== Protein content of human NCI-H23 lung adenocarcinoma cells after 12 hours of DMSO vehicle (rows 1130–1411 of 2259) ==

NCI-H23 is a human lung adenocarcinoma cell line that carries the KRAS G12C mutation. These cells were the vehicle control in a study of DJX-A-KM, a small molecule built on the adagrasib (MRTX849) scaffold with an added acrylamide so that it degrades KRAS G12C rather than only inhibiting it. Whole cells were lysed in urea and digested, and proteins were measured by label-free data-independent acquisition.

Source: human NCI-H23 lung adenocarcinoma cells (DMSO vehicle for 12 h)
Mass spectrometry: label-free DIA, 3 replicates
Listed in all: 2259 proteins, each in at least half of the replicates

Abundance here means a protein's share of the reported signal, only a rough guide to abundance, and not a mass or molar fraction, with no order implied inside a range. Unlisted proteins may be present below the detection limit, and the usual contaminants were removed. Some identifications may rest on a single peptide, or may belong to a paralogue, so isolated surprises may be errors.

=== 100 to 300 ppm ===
AK6 – Adenylate kinase isoenzyme 6
ALDH18A1 – Delta-1-pyrroline-5-carboxylate synthase
ALDH9A1 – 4-trimethylaminobutyraldehyde dehydrogenase
ANLN – Anillin
ARHGAP1 – Rho GTPase-activating protein 1
BAG3 – BAG family molecular chaperone regulator 3
BYSL – Bystin
CCDC43 – Coiled-coil domain-containing protein 43
CEPT1 – Choline/ethanolaminephosphotransferase 1
CIAPIN1 – Anamorsin
CISD2 – CDGSH iron-sulfur domain-containing protein 2
CLTB – Clathrin light chain B
COMMD8 – COMM domain-containing protein 8
CUL1 – Cullin-1
DDX10 – Probable ATP-dependent RNA helicase DDX10
EEF1E1 – Eukaryotic translation elongation factor 1 epsilon-1
EFHD2 – EF-hand domain-containing protein D2
ERLIN2/ERLIN1 – Erlin-2
FAF2 – FAS-associated factor 2
FAM162A – Protein FAM162A
FUBP3 – Far upstream element-binding protein 3
IGBP1 – Immunoglobulin-binding protein 1
ITGA6 – Integrin alpha-6
MAP2K3 – Dual specificity mitogen-activated protein kinase kinase 3
MRI1 – Methylthioribose-1-phosphate isomerase
MRPL1 – Large ribosomal subunit protein uL1m
MVP – Major vault protein
MYDGF – Myeloid-derived growth factor
NSA2 – Ribosome biogenesis protein NSA2 homolog
NUP35 – Nucleoporin NUP35
PAIP1 – Polyadenylate-binding protein-interacting protein 1
PAXX – Protein PAXX
PCNP – PEST proteolytic signal-containing nuclear protein
PDCD11 – Protein RRP5 homolog
PDLIM5 – PDZ and LIM domain protein 5
PGAM5 – Serine/threonine-protein phosphatase PGAM5, mitochondrial
PPA1 – Inorganic pyrophosphatase
PPP3CA/PPP3CB – Protein phosphatase 3 catalytic subunit alpha
PRKAA1 – 5'-AMP-activated protein kinase catalytic subunit alpha-1
PUS1 – Pseudouridylate synthase 1 homolog
PUS7 – Pseudouridylate synthase 7 homolog
PYGB – Glycogen phosphorylase, brain form
RRM1 – Ribonucleoside-diphosphate reductase large subunit
RTCA – RNA 3'-terminal phosphate cyclase
SAR1B – Small COPII coat GTPase SAR1B
SLC25A11 – Mitochondrial 2-oxoglutarate/malate carrier protein
SMARCE1 – SWI/SNF-related matrix-associated actin-dependent regulator of chromatin subfamily E member 1
SMC1A – Structural maintenance of chromosomes protein 1A
SRSF11 – Serine/arginine-rich splicing factor 11
SRSF4 – Serine/arginine-rich splicing factor 4
SUCLG1 – Succinate--CoA ligase [ADP/GDP-forming] subunit alpha, mitochondrial
THEM6 – Protein THEM6
TMEM30A/TMEM30B – Cell cycle control protein 50A
TSFM – Elongation factor Ts, mitochondrial
UBR4 – E3 ubiquitin-protein ligase UBR4
UQCR10 – Cytochrome b-c1 complex subunit 9
VAPA – Vesicle-associated membrane protein-associated protein A
WDR3 – WD repeat-containing protein 3
YKT6 – Synaptobrevin homolog YKT6

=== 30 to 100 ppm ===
AAAS – Aladin
ABCF2 – ATP-binding cassette sub-family F member 2
ACTR2 – Actin-related protein 2
ADISSP – Adipose-secreted signaling protein
AFG2B – ATPase family gene 2 protein homolog B
AGK – Acylglycerol kinase, mitochondrial
AGPAT5 – 1-acyl-sn-glycerol-3-phosphate acyltransferase epsilon
AIMP2 – Aminoacyl tRNA synthase complex-interacting multifunctional protein 2
ALDH7A1 – Alpha-aminoadipic semialdehyde dehydrogenase
AMPD2 – AMP deaminase 2
APMAP – Adipocyte plasma membrane-associated protein
ARFGAP1 – ADP-ribosylation factor GTPase-activating protein 1
ARL3 – ADP-ribosylation factor-like protein 3
ATP5PD – ATP synthase peripheral stalk subunit d, mitochondrial
ATP6V0A1 – V-type proton ATPase 116 kDa subunit a 1
BCAS2 – Pre-mRNA-splicing factor SPF27
BLVRB – Flavin reductase (NADPH)
BMS1 – Ribosome biogenesis protein BMS1 homolog
C11orf54 – Ester hydrolase C11orf54
CBS – Cystathionine beta-synthase
CBX3 – Chromobox protein homolog 3
CCAR1 – Cell division cycle and apoptosis regulator protein 1
CD2AP – CD2-associated protein
CHAF1B – Chromatin assembly factor 1 subunit B
CHERP – Calcium homeostasis endoplasmic reticulum protein
CHTOP – Chromatin target of PRMT1 protein
CHURC1 – Protein Churchill
CIP2A – Protein CIP2A
CKAP4 – Cytoskeleton-associated protein 4
CLIP1 – CAP-Gly domain-containing linker protein 1
CLNS1A – Methylosome subunit pICln
CNBP – CCHC-type zinc finger nucleic acid binding protein
CNOT1 – CCR4-NOT transcription complex subunit 1
CNPY2 – Protein canopy homolog 2
COIL – Coilin
COPG2 – Coatomer subunit gamma-2
COX6B1 – Cytochrome c oxidase subunit 6B1
CPNE1 – Copine-1
CPSF2 – Cleavage and polyadenylation specificity factor subunit 2
CUL3 – Cullin-3
DCPS – m7GpppX diphosphatase
DDX39A – ATP-dependent RNA helicase DDX39A
DDX41 – Probable ATP-dependent RNA helicase DDX41
DDX52 – Probable ATP-dependent RNA helicase DDX52
DDX54 – ATP-dependent RNA helicase DDX54
DHX30 – ATP-dependent RNA helicase DHX30
DIS3 – Exosome complex exonuclease RRP44
DKC1 – H/ACA ribonucleoprotein complex subunit DKC1
DNAJB1 – DnaJ homolog subfamily B member 1
DNAJB4 – DnaJ homolog subfamily B member 4
DNAJC9 – DnaJ homolog subfamily C member 9
DNM2 – Dynamin-2
DNMT1 – DNA (cytosine-5)-methyltransferase 1
DNPEP – Aspartyl aminopeptidase
DNPH1 – 5-hydroxymethyl-dUMP N-hydrolase
DPM3 – Dolichol-phosphate mannosyltransferase subunit 3
DPP9 – Dipeptidyl peptidase 9
DYNLRB1 – Dynein light chain roadblock-type 1
EIF3K – Eukaryotic translation initiation factor 3 subunit K
ELAC2 – Zinc phosphodiesterase ELAC protein 2
ELP3 – Elongator complex protein 3
EMD – Emerin
EPHA2 – Ephrin type-A receptor 2
ERGIC3 – Endoplasmic reticulum-Golgi intermediate compartment protein 3
ERP44 – Endoplasmic reticulum resident protein 44
ETHE1 – Persulfide dioxygenase ETHE1, mitochondrial
EWSR1 – RNA-binding protein EWS
EXOSC9 – Exosome complex component RRP45
FARSA – Phenylalanine--tRNA ligase alpha subunit
FLII – Protein flightless-1 homolog
GFPT1/GFPT2 – Glutamine--fructose-6-phosphate aminotransferase [isomerizing] 1
GFUS – GDP-L-fucose synthase
GIT1/GIT2 – ARF GTPase-activating protein GIT1
GMPPB – Mannose-1-phosphate guanylyltransferase catalytic subunit beta
GNE – Bifunctional UDP-N-acetylglucosamine 2-epimerase/N-acetylmannosamine kinase
GNL1 – Guanine nucleotide-binding protein-like 1
GOLT1B – Vesicle transport protein GOT1B
HDGFL2 – Hepatoma-derived growth factor-related protein 2
HDLBP – Vigilin
HEBP1 – Heme-binding protein 1
HK2 – Hexokinase-2
HLA-A/HLA-F/HLA-C/… – HLA class I histocompatibility antigen, A alpha chain
HNRNPUL2 – Heterogeneous nuclear ribonucleoprotein U-like protein 2
HRAS/KRAS – GTPase HRas
HUWE1 – E3 ubiquitin-protein ligase HUWE1
IK – Protein Red
IRF2BPL – Probable E3 ubiquitin-protein ligase IRF2BPL
IRGQ – Immunity-related GTPase family Q protein
ITGA2 – Integrin alpha-2
KAT6B – Histone acetyltransferase KAT6B
KIF11 – Kinesin-like protein KIF11
L2HGDH – L-2-hydroxyglutarate dehydrogenase, mitochondrial
LCLAT1 – Lysocardiolipin acyltransferase 1
LRRFIP1 – Leucine-rich repeat flightless-interacting protein 1
LSG1 – Large subunit GTPase 1 homolog
LUC7L3 – Luc7-like protein 3
LYAR – Cell growth-regulating nucleolar protein
MACF1 – Microtubule-actin cross-linking factor 1, isoforms 1/2/3/4/5
MARCKSL1 – MARCKS-related protein
MCMBP – Mini-chromosome maintenance complex-binding protein
MFAP1 – Microfibrillar-associated protein 1
MIX23 – Protein MIX23
MKI67 – Proliferation marker protein Ki-67
MOGS – Mannosyl-oligosaccharide glucosidase
MRPL3 – Large ribosomal subunit protein uL3m
MRPL9 – Large ribosomal subunit protein bL9m
MRPS2 – Small ribosomal subunit protein uS2m
NAA15 – N-alpha-acetyltransferase 15, NatA auxiliary subunit
NAA25 – N-alpha-acetyltransferase 25, NatB auxiliary subunit
NAPG – Gamma-soluble NSF attachment protein
NDUFA9 – NADH dehydrogenase [ubiquinone] 1 alpha subcomplex subunit 9, mitochondrial
NDUFS1 – NADH-ubiquinone oxidoreductase 75 kDa subunit, mitochondrial
NHERF1 – Na(+)/H(+) exchange regulatory cofactor NHE-RF1
NIT2 – Omega-amidase NIT2
NLE1 – Notchless protein homolog 1
NOMO2/NOMO1/NOMO3 – BOS complex subunit NOMO2
NRF1 – Nuclear respiratory factor 1
NSDHL – Sterol-4-alpha-carboxylate 3-dehydrogenase, decarboxylating
NUCB1 – Nucleobindin-1
NUDCD1 – NudC domain-containing protein 1
NUDT1 – Oxidized purine nucleoside triphosphate hydrolase
NUP107 – Nuclear pore complex protein Nup107
NUP153 – Nuclear pore complex protein Nup153
NUP188 – Nucleoporin NUP188
NUP43 – Nucleoporin Nup43
NUP98 – Nuclear pore complex protein Nup98-Nup96
OGFR – Opioid growth factor receptor
OPA1 – Dynamin-like GTPase OPA1, mitochondrial
OSBPL9 – Oxysterol-binding protein-related protein 9
OSTC – Oligosaccharyltransferase complex subunit OSTC
OVCA2 – Esterase OVCA2
PAFAH1B1 – Platelet-activating factor acetylhydrolase IB subunit beta
PCK2 – Phosphoenolpyruvate carboxykinase [GTP], mitochondrial
PDCD10 – Programmed cell death protein 10
PDLIM7 – PDZ and LIM domain protein 7
PELP1 – Proline-, glutamic acid- and leucine-rich protein 1
PMM2 – Phosphomannomutase 2
POLR2H – DNA-directed RNA polymerases I, II, and III subunit RPABC3
PPA2 – Inorganic pyrophosphatase 2, mitochondrial
PPM1B/PPM1A – Protein phosphatase 1B
PPP1CC – Serine/threonine-protein phosphatase PP1-gamma catalytic subunit
PPP1R7 – Protein phosphatase 1 regulatory subunit 7
PPP6R3 – Serine/threonine-protein phosphatase 6 regulatory subunit 3
PRKAR1A – cAMP-dependent protein kinase type I-alpha regulatory subunit
PRTFDC1 – Phosphoribosyltransferase domain-containing protein 1
PSAP – Prosaposin
PSME2 – Proteasome activator complex subunit 2
PSPC1 – Paraspeckle component 1
PSPH – Phosphoserine phosphatase
PWP2 – Periodic tryptophan protein 2 homolog
PYM1 – Partner of Y14 and mago
QTRT1 – Queuine tRNA-ribosyltransferase catalytic subunit 1
RAB18 – Ras-related protein Rab-18
RAB21 – Ras-related protein Rab-21
RAB33B – Ras-related protein Rab-33B
RAB8B/RAB1A/RAB1B/… – Ras-related protein Rab-8B
RABGGTA – Geranylgeranyl transferase type-2 subunit alpha
RAD21 – Double-strand-break repair protein rad21 homolog
RANBP2 – E3 SUMO-protein ligase RanBP2
RBM10 – RNA-binding protein 10
RBM25 – RNA-binding protein 25
REL/NFKB2 – Proto-oncogene c-Rel
RFC2 – Replication factor C subunit 2
RFC3 – Replication factor C subunit 3
RIOX1 – Ribosomal oxygenase 1
RNASEH2A – Ribonuclease H2 subunit A
RNF25 – E3 ubiquitin-protein ligase RNF25
RNMT – mRNA cap guanine-N(7) methyltransferase
RPA2 – Replication protein A 32 kDa subunit
RPA3 – Replication protein A 14 kDa subunit
RRP1B – Ribosomal RNA processing protein 1 homolog B
SCRN1 – Secernin-1
SDHB – Succinate dehydrogenase [ubiquinone] iron-sulfur subunit, mitochondrial
SEC23A – Protein transport protein Sec23A
SEPTIN7 – Septin-7
SHC1 – SHC-transforming protein 1
SLBP – Histone RNA hairpin-binding protein
SMC2 – Structural maintenance of chromosomes protein 2
SMC3 – Structural maintenance of chromosomes protein 3
SMCHD1 – Structural maintenance of chromosomes flexible hinge domain-containing protein 1
SNAP23 – Synaptosomal-associated protein 23
SNRPG/SNRPGP15 – Small nuclear ribonucleoprotein G
SNX1 – Sorting nexin-1
SQOR – Sulfide:quinone oxidoreductase, mitochondrial
SRP19 – Signal recognition particle 19 kDa protein
SRPK1 – SRSF protein kinase 1
SSR1 – Translocon-associated protein subunit alpha
STUB1 – E3 ubiquitin-protein ligase CHIP
STXBP3 – Syntaxin-binding protein 3
SUCLA2 – Succinate--CoA ligase [ADP-forming] subunit beta, mitochondrial
SUPT6H – Transcription elongation factor SPT6
TBCC – Tubulin-specific chaperone C
TECR – Very-long-chain enoyl-CoA reductase
TGM2 – Protein-glutamine gamma-glutamyltransferase 2
THOC1 – THO complex subunit 1
THOC2 – THO complex subunit 2
THUMPD1 – THUMP domain-containing protein 1
TIA1 – Cytotoxic granule associated RNA binding protein TIA1
TIAL1/TIA1 – Nucleolysin TIAR
TIMM44 – Mitochondrial import inner membrane translocase subunit TIM44
TIMM50 – Mitochondrial import inner membrane translocase subunit TIM50
TIMM8B – Mitochondrial import inner membrane translocase subunit Tim8 B
TMA7 – Translation machinery-associated protein 7
TRAPPC4 – Trafficking protein particle complex subunit 4
TRIP12 – E3 ubiquitin-protein ligase TRIP12
TUBB6 – Tubulin beta-6 chain
UBA6 – Ubiquitin-like modifier-activating enzyme 6
UBE2C – Ubiquitin-conjugating enzyme E2 C
UBE2D3/UBE2D2 – Ubiquitin-conjugating enzyme E2 D3
UBE2L5/UBE2L3 – Ubiquitin-conjugating enzyme E2 L5
UBE2V1 – Ubiquitin-conjugating enzyme E2 variant 1
UBL4A – Ubiquitin-like protein 4A
UBTF – Nucleolar transcription factor 1
UPP1 – Uridine phosphorylase 1
USP10 – Ubiquitin carboxyl-terminal hydrolase 10
UTP14A – U3 small nucleolar RNA-associated protein 14 homolog A
UTP25 – U3 small nucleolar RNA-associated protein 25 homolog
VDAC3 – Non-selective voltage-gated ion channel VDAC3
WARS1 – Tryptophan--tRNA ligase, cytoplasmic
WDR18 – WD repeat-containing protein 18
YTHDF2 – YTH domain-containing family protein 2
ZFR – Zinc finger RNA-binding protein
ZPR1 – Zinc finger protein ZPR1